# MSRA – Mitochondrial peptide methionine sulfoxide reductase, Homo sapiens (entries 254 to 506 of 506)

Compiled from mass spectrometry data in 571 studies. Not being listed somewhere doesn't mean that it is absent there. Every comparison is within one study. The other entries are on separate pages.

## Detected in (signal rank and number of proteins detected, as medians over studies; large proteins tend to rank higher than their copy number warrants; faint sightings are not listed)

- endothelial cells  #2800 of 4300 (1 study)
- MCF10A cells  #3600 of 7300 (4 studies, 2900 to 4100)
- brain organoids (Homo sapiens with Oropouche virus)  #3100 of 5200 (1 study)
- UM-UC-3 cells  #3100 of 5200 (1 study)
- liver metastasis  #3600 of 7000 (1 study)
- A431 cells  #3900 of 8000 (2 studies, 3300 to 4400)
- mesenchymal stem cells  #3400 of 6300 (1 study)
- KM12L4a cells  #3300 of 5600 (1 study)
- double-positive cells  #3300 of 5800 (1 study)
- white matter  #3200 of 5200 (2 studies, 2500 to 3800)
- bronchial epithelial cells (Homo sapiens with Severe acute respiratory syndrome coronavirus 2)  #3200 of 5400 (1 study)
- CD4+ CAR-T cells  #3100 of 5100 (1 study)
- jejunal enteroids  #3600 of 6700 (1 study)
- HFF-1 cells (Homo sapiens with Human betaherpesvirus 5)  #3100 of 5100 (1 study)
- RKO cells  #3700 of 7100 (4 studies, 2300 to 4600)
- aortic endothelial cells  #4100 of 8600 (1 study)
- LPS141 cells  #3600 of 6600 (1 study)
- SNU-C5 cells (Homo sapiens with Escherichia coli)  #4200 of 9100 (1 study)
- hippocampal graft (Homo sapiens with Mus musculus)  #3900 of 7600 (1 study)
- lung endothelial cells  #4100 of 8500 (1 study)
- lung tumor  #3400 of 5800 (2 studies, 2400 to 4400)
- 22Rv1 cells  #3200 of 5100 (1 study)
- osteosarcoma cells  #3800 of 7100 (1 study)
- hTERT RPE-1 cells  #4000 of 7800 (2 studies, 3600 to 4300)
- RC-K8 cells  #4000 of 7800 (1 study)
- breast tumor  #3400 of 5800 (2 studies, 2600 to 4300)
- LNCaP cells  #3900 of 7600 (2 studies, 2800 to 5100)
- cerebral organoids  #3700 of 6800 (3 studies, 2500 to 3900)
- Huh7 cells  #4500 of 9800 (3 studies, 3700 to 5700)
- luminal progenitor cells  #3500 of 5800 (1 study)
- Capan-2 cells  #3200 of 4900 (1 study)
- HFFF2 cells  #3700 of 6700 (1 study)
- gingival fibroblasts (Homo sapiens with Human alphaherpesvirus 1)  #3300 of 5200 (1 study)
- TT cells  #4100 of 8100 (1 study)
- KBM-7 cells  #4000 of 7500 (1 study)
- EA.hy926 cells  #4100 of 7900 (2 studies, 2400 to 5700)
- SNU-C5 cells  #4100 of 8000 (1 study)
- cervical squamous cell carcinoma cells  #3700 of 6300 (1 study)
- ovarian tumor  #4000 of 7700 (2 studies, 3900 to 4200)
- HEL92.1.7 cells  #3500 of 5800 (1 study)
- dermal microvascular endothelial cells  #3700 of 6500 (1 study)
- colon organoids  #4000 of 7500 (1 study)
- medulloblastoma tumor  #4200 of 8300 (1 study)
- SUM159PT cells  #3500 of 5500 (1 study)
- mesangial cells  #3900 of 6800 (1 study)
- HCCLM3 cells  #3600 of 5800 (1 study)
- NCI-H660 cells  #4500 of 9500 (1 study)
- KG-1a cells  #3600 of 6000 (1 study)
- blood outgrowth endothelial cells  #4300 of 8300 (1 study)
- granulosa cells  #3200 of 4600 (1 study)
- bladder cancer cell lines  #3300 of 4900 (1 study)
- anterior lens capsule  #3500 of 5500 (1 study)
- KM12SM cells  #3800 of 6700 (1 study)
- umbilical vein endothelial cells  #3600 of 5900 (3 studies, 3200 to 4100)
- NCI-H929 cells  #4400 of 8500 (1 study)
- kidney endothelial cells  #4400 of 8500 (1 study)
- HUVEC  #4400 of 8500 (3 studies, 3900 to 5800)
- neurons  #3600 of 5800 (1 study)
- brain endothelial cells  #4400 of 8500 (1 study)
- cardiac endothelial cells  #4400 of 8400 (1 study)
- valve interstitial cells  #4200 of 7600 (1 study)
- HFFF-TERT fibroblasts (Homo sapiens with Human betaherpesvirus 5)  #4100 of 7000 (2 studies, 3900 to 4200)
- proximal tubular epithelial cells  #3900 of 6400 (1 study)
- medulloblastoma  #4300 of 7700 (2 studies, 4200 to 4400)
- HFFF-TERT fibroblasts  #4000 of 6900 (2 studies, 4000 to 4100)
- neural progenitor cells  #3900 of 6500 (2 studies, 2900 to 5000)
- pancreatic cancer cells  #3500 of 5100 (2 studies, 2700 to 4300)
- A549 cells (Homo sapiens with Simian adenovirus Y25 with Severe acute respiratory syndrome coronavirus 2)  #3900 of 6400 (1 study)
- colorectal adenoma  #3900 of 6300 (2 studies, 3500 to 4200)
- Ewing sarcoma xenograft tumors (Homo sapiens with Mus musculus)  #3700 of 5600 (1 study)
- Calu-3 cells (Homo sapiens with Severe acute respiratory syndrome coronavirus 2)  #4200 of 7400 (3 studies, 4100 to 5000)
- iPSC-derived astrocytes  #4100 of 6900 (3 studies, 3000 to 4700)
- iPSC-derived neural cells  #4500 of 8300 (1 study)
- MD55A3 cells  #4300 of 7700 (1 study)
- HMy2.C1R cells  #4300 of 7700 (1 study)
- DLD-1 cells  #4800 of 9300 (2 studies, 3400 to 6100)
- T47D cells  #4100 of 6900 (1 study)
- SW1463 cells  #4600 of 8600 (1 study)
- T cells  #3600 of 5100 (1 study)
- synovial fibroblasts  #3900 of 6000 (1 study)
- SNU-423 cells  #4100 of 6600 (1 study)
- HEK293T cells  #4100 of 6700 (4 studies, 2300 to 5800)
- MelJuSo cells  #4100 of 6700 (1 study)
- NCI-H2030 cells  #4000 of 6200 (1 study)
- Jurkat cells  #4400 of 7500 (4 studies, 3100 to 5400)
- OV231 cells  #4300 of 7200 (1 study)
- choroid plexus organoids  #4000 of 6300 (1 study)
- PC-3 cells  #4400 of 7600 (3 studies, 1900 to 5200)
- HepG2 cells  #4600 of 8200 (7 studies, 2900 to 6600)
- induced pluripotent stem cells  #4400 of 7600 (2 studies, 4300 to 4600)
- K562 cells  #4400 of 7500 (3 studies, 3900 to 4800)
- iPSC-derived myoblasts  #3900 of 5700 (1 study)
- fibroblasts  #4200 of 6800 (3 studies, 2300 to 5000)
- T24 cells  #4500 of 7700 (2 studies, 3500 to 5600)
- Hs 578T cells  #3900 of 5800 (1 study)
- HaCaT cells  #4700 of 8400 (3 studies, 2800 to 5600)
- Hep3B2.1-7 cells  #4200 of 6600 (1 study)
- OV81.2 cells  #4400 of 7200 (1 study)
- MM6 cells  #4000 of 5900 (1 study)
- MDA-MB-468 cells  #5500 of 11000 (1 study)
- HCT116 cells  #4400 of 7100 (10 studies, middle half 3900 to 4900)
- RD cells  #4600 of 7700 (2 studies, 3500 to 5700)
- iPSC-derived neurons  #4600 of 7600 (2 studies)
- Calu-3 cells  #4600 of 7400 (2 studies, 4000 to 5100)
- K029A cells  #4300 of 6600 (1 study)
- A375 cells  #4200 of 6200 (7 studies, 3200 to 5200)
- TIG-3 cells  #4400 of 6700 (1 study)
- OPM-2 cells  #4800 of 8100 (1 study)
- telencephalic organoids  #4100 of 5900 (1 study)
- OVCAR-8 cells  #4300 of 6300 (2 studies, 4000 to 4600)
- cultured breast cell line  #4500 of 6900 (1 study)
- DAOY cells  #4500 of 7000 (1 study)
- SH-SY5Y cells  #5300 of 9400 (5 studies, 3500 to 6600)
- PSN1 cells  #5100 of 8900 (1 study)
- embryoid bodies  #4600 of 7200 (1 study)
- BT-20 cells  #4900 of 8100 (1 study)
- embryonic stem cells  #5200 of 9000 (3 studies, 5000 to 6500)
- intestinal organoid monolayers (Homo sapiens with microbial community)  #4400 of 6300 (1 study)
- patient-derived tumoroids  #4600 of 6600 (1 study)
- T-REx-293 cells  #5300 of 8900 (1 study)
- CD4+ T cells  #5000 of 7700 (2 studies, 4600 to 5400)
- fibroblasts (Homo sapiens with Human betaherpesvirus 5)  #4800 of 6900 (1 study)
- HT-29 cells  #5200 of 8300 (4 studies, 4300 to 6400)
- Ishikawa cells  #4700 of 6800 (1 study)
- HEK293 Flp-In cells  #5300 of 8400 (1 study)
- MEG-01 cells  #5000 of 7400 (1 study)
- iPSC-derived neuronal cells  #5100 of 7600 (1 study)
- KYSE-270 cells  #5300 of 8300 (1 study)
- lymphoma cell lines  #5700 of 9100 (1 study)
- fibroblasts (Homo sapiens with Murine respirovirus)  #5100 of 7300 (1 study)
- MEL202 R625G-DEG cells  #5300 of 7900 (1 study)
- neural stem cells  #5500 of 8400 (2 studies, 4100 to 6900)
- HEK293 cells  #5700 of 8900 (5 studies, 3100 to 6100)
- gastric cancer cell lines  #5200 of 7500 (1 study)
- COR-L24 cells  #5700 of 8500 (1 study)
- LP-1 cells  #5700 of 8100 (1 study)
- KCNR cells  #6000 of 8700 (1 study)
- D283 Med cells  #6600 of 9600 (1 study)

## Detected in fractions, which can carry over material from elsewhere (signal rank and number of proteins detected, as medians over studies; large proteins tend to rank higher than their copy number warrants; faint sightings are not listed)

- amniotic mesenchymal stem cells, culture medium  #280 of 970 (1 study)
- kidney tubulointerstitium, extracellular matrix-enriched fraction  #370 of 1500 (1 study)
- neutrophils, cytosol  #400 of 1500 (1 study)
- SW480 cells, culture medium  #830 of 5100 (1 study)
- LS1034 cells, culture medium  #1100 of 5700 (1 study)
- fibroblasts, cytosol  #1700 of 6100 (1 study)
- fibroblasts, cytosol (Homo sapiens with Murine respirovirus)  #1700 of 5900 (1 study)
- IMR-90 cells, soluble fraction  #2100 of 7100 (1 study)

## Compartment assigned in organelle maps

- mitochondrion  MRC-5 cells, fibroblasts
- cytosol  U2OS cells, NCI-H2009 cells, HEK293 cells, SGBS preadipocytes

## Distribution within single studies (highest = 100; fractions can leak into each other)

- haematopoietic and lymphoid cancer cell lines 100, skin cancer cell lines 84, soft tissue cancer cell lines 81, central nervous system cancer cell lines 74, down to liver cancer cell lines 37
- BT-549 cells 100, MCF7 cells 83, LCC2 cells 80, HCC1187 cells 45, down to SK-BR-3 cells 28
- HCC38 cells 100, T47D cells 90, BT-20 cells 75, MCF7 cells 64, down to MDA-MB-157 cells 32
- BT-549 cells 100, MDA-MB-231 cells 78, MDA-MB-453 cells 54, HCC1937 cells 47, down to HCC1599 cells 27
- hepatocytes 100, Kupffer cells 26, liver sinusoidal endothelial cells 6, hepatic stellate cells 3
- foreskin fibroblasts 100, embryoid bodies 28, induced pluripotent stem cells 28
- RKO cells 100, HT-29 cells 38, induced pluripotent stem cells 35
- foreskin fibroblasts 100, embryoid bodies 50, embryonic stem cells 49
- foreskin fibroblasts 100, embryoid bodies 53, embryonic stem cells 48
- SKM-1 cells 100, OCI-AML3 cells 86, U-937 cells 84, MV4-11 cells 84, down to KG-1 cells 7
- SK-MEL-1 cells 100, SH-4 cells 65, SK-MEL-3 cells 45, A375 cells 38, down to G-361 cells 14
- COG-LL-355h cells 100, TMD5 cells 96, COG-LL-319h cells 96, MHH-CALL-3 cells 92, down to DND-41 cells 10
- TT cells 100, COR-L24 cells 45, KYSE-270 cells 43, SU.86.86 cells 24
- HuH-1 cells 100, PH5CH hepatocytes 76, SNU-387 cells 74, Hep3B cells 66, down to HLF cells 23
- SK-MEL-147 cells 100, BLM cells 89, SK-MEL-2 cells 86, LPS141 cells 65, down to K562 cells 16
- MIA PaCa-2 cells 100, AsPC-1 cells 30, HPAC cells 8, PANC-1 cells 6, down to Panc 10.05 cells 3
- U2OS cells 100, MCF7 cells 82, GAMG cells 52, RKO cells 47, down to Jurkat cells 6
- HuH-1 cells 100, PH5CH cells 75, SNU-387 cells 73, Hep3B cells 66, down to HLF cells 23
- NOMO-1 cells 100, MOLM-16 cells 26, K562 cells 9

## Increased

- vemurafenib (24 h) vs untreated — human A375 melanoma cells — 1.7-fold (n=3)
- osteogenic induction for 14 days vs growth medium (day 0), mock control cells — human ASC/TERT1 adipose-derived mesenchymal stem cells carrying an empty vector — 1.5-fold (n=3)
- 1% O2 vs 20% O2 for 7 days — primary human coronary artery endothelial cells cultured for 7 days — 2.2-fold (n=5)
- rosiglitazone vs solvent control — adipocytes differentiated in culture from stromal vascular fraction cells of human subcutaneous adipose tissue — 3.1-fold (n=7)
- venetoclax-azacitidine resistant subline vs parental — human HL-60 acute myeloid leukemia cells — 1.5-fold (n=4)
- narciclasine (24 h) vs DMSO — human HMC3 microglial cells — 1.8-fold (n=3)
- miR-940 overexpression vs control pre-miR transfection — human HT-1080 fibrosarcoma cells — 1.6-fold (n=4)
- Ngn2-induced neurons (18 days) vs hiPSCs — human hiPSC-derived Ngn2-induced neurons vs human hiPSCs — 11-fold (n=2)
- day 2 vs day 0 of neuronal differentiation — H9 human embryonic stem cells differentiating into induced neurons by NGN2 induction — 2.1-fold (n=2)
- day 4 vs day 0 of neuronal differentiation — H9 human embryonic stem cells differentiating into induced neurons by NGN2 induction — 3-fold (n=2)
- day 6 vs day 0 of neuronal differentiation — H9 human embryonic stem cells differentiating into induced neurons by NGN2 induction — 3.4-fold (n=2)
- day 8 vs day 0 of neuronal differentiation — H9 human embryonic stem cells differentiating into induced neurons by NGN2 induction — 4.2-fold (n=2); this study has 2 more such comparisons
- day 7 of neuronal induction vs undifferentiated iPSCs — human iPSC-derived cells carrying doxycycline-inducible NGN2, cultured feeder-free — 4.3-fold (n=3)
- day 14 of neuronal induction vs undifferentiated iPSCs — human iPSC-derived cells carrying doxycycline-inducible NGN2, cultured feeder-free — 3.2-fold (n=3)
- day 60 vs day 5 of maturation, wild type — human iPSC-derived cardiomyocytes — 23-fold (n=3)
- day 60 vs day 5 of maturation, cTnC D65A mutant — human iPSC-derived cardiomyocytes — 13-fold (n=3)
- day 3 of neuronal differentiation vs undifferentiated iPSCs — human KOLF2.1J iPSCs differentiated into neurons in culture — 2.3-fold (n=5)
- day 7 of neuronal differentiation vs undifferentiated iPSCs — human KOLF2.1J iPSCs differentiated into neurons in culture — 1.9-fold (n=5)
- day 14 of neuronal differentiation vs undifferentiated iPSCs — human KOLF2.1J iPSCs differentiated into neurons in culture — 1.7-fold (n=5)
- erdafitinib-resistant vs parental — human JMSU1 bladder cancer cells — 2.1-fold (n=3)
- hepatocellular carcinoma vs intrahepatic cholangiocarcinoma on normal liver — fresh-frozen tumour tissue from patients with liver or bile duct cancers — 4.8-fold (n=6)
- stimulation (anti-CD3/CD28, IL-12, IL-18, 18 h) vs IL-2 only — IL-2 expanded human MAIT cells isolated from blood and cultured — 1.5-fold (n=4)
- long-term estrogen deprivation vs parental regular medium — human MCF7 breast cancer cells — 1.5-fold (n=3)
- DOT1L inhibitor vs DMSO — human OCI-Ly8 diffuse large B cell lymphoma cells — 1.8-fold (n=4)
- day 59 duct-like organoids vs day 13 pancreatic progenitors — pancreatic cells differentiated in vitro from human embryonic stem cell line HUES8 — 2.4-fold (n=3)
- PC3 prostate cancer cells vs benign RWPE-1 cells, both in MEM — human PC3 prostate cancer cells vs human RWPE-1 benign prostate epithelial cells — 1.7-fold (n=3)
- palbociclib alone (enlarged) vs palbociclib plus Torin1 for 6 days — human RPE1 cells arrested in G1 with palbociclib — 1.4-fold (n=3)
- enlarged cells vs contact-inhibited cells, both in palbociclib for 6 days — human RPE1 cells arrested in G1 with palbociclib — 1.5-fold (n=3)
- periprosthetic joint infection vs non-infectious arthroplasty failure — sonicate fluid from arthroplasty components removed at revision surgery from people — 3.1-fold (n=24)
- SW620 vs SW480 cells — human SW620 colorectal adenocarcinoma cells vs human SW480 colorectal adenocarcinoma cells — 2.1-fold (n=3)
- early-onset Alzheimer's disease vs age-matched cognitively unimpaired younger controls — post-mortem middle temporal lobe grey matter from human donors — 1.5-fold (n=11)
- PMA-differentiated M0 macrophages vs undifferentiated THP-1 monocytes — PMA-differentiated human THP-1 macrophages vs human THP-1 cells — 1.8-fold (n=3)
- 2% DMSO vs N2B27 medium without DMSO — human naive pluripotent stem cells differentiated in 2D culture toward trophectoderm — 1.9-fold

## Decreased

- 22Rv1 prostate cancer cells vs benign RWPE-1 cells, both in MEM — human 22Rv1 prostate cancer cells vs human RWPE-1 benign prostate epithelial cells — 2.8-fold (n=3)
- EBV infection (4 days) vs uninfected — primary B cells isolated from human peripheral blood and cultured — 1.7-fold (n=3)
- EBV infection (7 days) vs uninfected — primary B cells isolated from human peripheral blood and cultured — 1.7-fold (n=3)
- EBV infection (14 days) vs uninfected — primary B cells isolated from human peripheral blood and cultured — 1.7-fold (n=3)
- EBV infection (28 days) vs uninfected — primary B cells isolated from human peripheral blood and cultured — 1.7-fold (n=3)
- triple-negative breast tumor vs matched adjacent non-tumor tissue — surgically resected breast tissue from patients with triple-negative breast cancer — 2.7-fold (n=9)
- conversion into adipocyte-like cells vs non-converted fibroblasts — normal human dermal fibroblasts cultured in vitro — 2.6-fold (n=6)
- 14 days of differentiation (PBS) vs undifferentiated — human neural stem cells differentiated in culture for 14 days vs human neural stem cells in culture — 1.9-fold (n=3)
- cerebral amyloid angiopathy vs non-demented controls (Braak 0-3) — frontal cortex tissue homogenates from human donors — 1.6-fold (n=5)
- 5 µM FRB44 vs untreated — patient-derived GNS166 glioma stem cells cultured as adherent neural stem cell cultures — 1.6-fold (n=4)
- chronic heat stress 39 °C for 4 days vs 37 °C, Hsp90β knockout — human HEK293T cells — 1.6-fold (n=3)
- NCGC-6782 (1 µM, 24 h) vs DMSO — human HT-1080 cells — 1.6-fold (n=4)
- iPSC 201B7 vs parental dermal fibroblasts — human induced pluripotent stem cells 201B7 vs human dermal fibroblasts HDF1388 in culture — 32-fold (n=3)
- chronic BRAF-inhibitor resistant vs parental, both DMSO-treated — human K029A melanoma cells — 1.4-fold (n=3)
- imatinib-resistant ImR vs parental K562, both drug-free — human K562 chronic myeloid leukemia cells and their imatinib-resistant derivative ImR — 1.5-fold (n=4)
- chromophobe renal cell carcinoma tumour vs adjacent healthy kidney tissue — adjacent non-tumour kidney tissue from patients with chromophobe renal cell carcinoma — quantified only in healthy kidney (n=10)
- diabetic kidney disease vs non-diseased kidney — formalin-fixed paraffin-embedded kidney explant tissue from humans — 1.5-fold (n=5)
- differentiation day 4 (96 h) vs proliferating myoblasts (day -1) — immortalized human KM155C25 skeletal muscle satellite cells — 1.4-fold (n=3)
- hepatocellular carcinoma tumor vs adjacent non-tumor tissue — liver tissue from patients with hepatocellular carcinoma — 5.3-fold (n=124)
- hepatocellular carcinoma tumor vs matched adjacent non-tumor tissue — liver tissue of hepatocellular carcinoma patients — 3.1-fold (n=8)
- lymphocyte-rich hepatocellular carcinoma vs adjacent normal tissue — formalin-fixed paraffin-embedded liver tissue from patients with hepatocellular carcinoma — 2.1-fold (n=13)
- hepatocellular carcinoma tumor vs adjacent non-tumorous liver — immune cell-depleted cell pellets (tumor, hepatocyte and stromal cells) from liver tissue of patients with hepatocellular carcinoma — 2-fold (n=29)
- severe alcohol-related hepatitis vs healthy liver — RIPA-soluble protein fraction of human liver tissue — 2.2-fold (n=11)
- severe alcohol-related hepatitis vs healthy liver — RIPA-insoluble protein fraction of human liver tissue — 2.9-fold (n=11)
- RMC-7977 (168 h) vs DMSO — human PANC-1 pancreatic cancer cells — 1.5-fold (n=3)
- 5 uM brequinar (7 days) vs DMSO — human PaTu-8902 pancreatic cancer cells — 1.4-fold (n=3)
- fragile X syndrome vs control — neurons differentiated from human pluripotent stem cells — 1.7-fold (n=4)
- doxycycline-induced EWSR1-FLI1 knockdown vs untreated — human POE Ewing sarcoma cells with doxycycline-inducible EWSR1-FLI1 shRNA — 1.5-fold (n=3)
- signet ring carcinoma cells vs non-cancerous epithelial cells — laser-microdissected cells from formalin-fixed prostate tissue of a patient with signet ring cell carcinoma — 1.9-fold (n=3)
- CTCF degradation by IAA (24 h) vs untreated — human SEM B-cell acute lymphoblastic leukemia cells carrying an auxin-inducible degron on CTCF — 1.4-fold (n=3)
- CTCF degradation by IAA (48 h) vs untreated — human SEM B-cell acute lymphoblastic leukemia cells carrying an auxin-inducible degron on CTCF — 1.8-fold (n=3)
- differentiated vs undifferentiated, wild type — human SH-SY5Y neuroblastoma cells — 3.9-fold (n=3)
- day 120 vs day 90 — intact dorsal forebrain-enriched telencephalic organoids grown from human H9 embryonic stem cells — 1.4-fold (n=3)
- TBXT-inhibiting DARPin D4 vs control DARPin E3_5, both with non-targeting sgRNA — human UM-Chor1 chordoma cells expressing Cas9 — 1.7-fold (n=3)
- TBXT-inhibiting DARPin D4 vs control DARPin E3_5, both with IGFBP3 knockout — human UM-Chor1 chordoma cells expressing Cas9 — 1.6-fold (n=3)

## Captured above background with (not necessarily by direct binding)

- NUDT5 Y74F-3xFlag pull-down vs untagged control pull-down — anti-FLAG pull-downs from human HEK293T cells — 2.2-fold (n=3, technical repeats)
- Menin-GFP pull-down vs control beads, untreated — anti-GFP pull-downs from nuclear extracts of human MOLM13 cells expressing Menin-GFP — quantified only in Menin-GFP (n=2)

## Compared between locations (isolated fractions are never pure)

- primary adipocytes vs stromal vascular fraction — Homo sapiens — 2-fold higher (n=7)
- fibroblasts vs iPSCs — Homo sapiens — 3.6-fold higher (n=3)
- foreskin fibroblasts vs H9 embryonic stem cells — Homo sapiens — 2-fold higher (n=3)
- foreskin fibroblasts vs HS980 embryonic stem cells — Homo sapiens — 2.1-fold higher (n=3)
- hepatic stellate cells vs hepatocytes — Homo sapiens — 28-fold lower (n=3)
- HepG2 cells vs PH5CH hepatocytes — Homo sapiens — 1.6-fold lower (n=3)
- HLE cells vs PH5CH hepatocytes — Homo sapiens — 2.9-fold lower (n=3)
- 100,000 g pellet vs 10,000 g pellet — extracellular vesicles from conditioned medium of human Jurkat cells — 1.7-fold higher (n=3)
- liver sinusoidal endothelial cells vs hepatocytes — Homo sapiens — 17-fold lower (n=3)
- hSYN1::dTomato+ neurons vs SOX2::EGFP+ progenitors at day 40 — Homo sapiens — 1.6-fold lower (n=3)
- ductal organoids vs exocrine tissue — Homo sapiens — 2.9-fold lower (n=2)
- RKO cells vs iPSCs — Homo sapiens — 2.9-fold higher (n=3)
- type II vs type I fibers, before training — Homo sapiens skeletal muscle — 1.6-fold lower (n=12)
- skull vs pelvis — Homo sapiens — 1.6-fold lower (n=15)
- subacromial bursa vs supraspinatus tendon — Homo sapiens — 1.8-fold higher (n=7)
- whole adipose tissue vs stromal vascular fraction — Homo sapiens — 1.6-fold higher (n=7)